# TG 22:0_18:1_18:2

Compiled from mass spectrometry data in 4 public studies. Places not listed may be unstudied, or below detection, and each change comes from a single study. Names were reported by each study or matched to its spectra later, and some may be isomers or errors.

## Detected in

blood serum (Mus musculus)  2 studies
whole body (Haemonchus contortus)  1 study
testis (Mus musculus)  1 study

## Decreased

high-fat diet vs chow diet, both with plain water [serum of adult male C57BL/6 mice]: 2-fold (n=11)